**tcfA Tracheal colonization factor, Bordetella pertussis**

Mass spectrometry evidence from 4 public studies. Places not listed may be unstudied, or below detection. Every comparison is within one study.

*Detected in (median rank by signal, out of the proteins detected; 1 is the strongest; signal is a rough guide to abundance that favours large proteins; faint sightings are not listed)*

  cultured cells; #76 of 1500 (4 studies, 18 to 420)

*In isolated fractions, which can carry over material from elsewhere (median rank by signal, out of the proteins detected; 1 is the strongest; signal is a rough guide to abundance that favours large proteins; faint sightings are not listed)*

  cultured cells, culture medium; #6 of 710 (1 study)

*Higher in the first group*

  Bordetella pertussis Tohama I cultured in Steiner-Scholte medium; iron-depleted vs iron-replete medium, hfq mutant: 1.6-fold (n=4)

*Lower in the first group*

  Bordetella pertussis Tohama I bacterial cells grown in Stainer-Scholte medium; JN1 rplN 5'-UTR mutant vs wild type: 16-fold (n=3)
  TCA-precipitated culture supernatant of Bordetella pertussis Tohama I grown in Stainer-Scholte medium; JN1 rplN 5'-UTR mutant vs wild type: 31-fold (n=3)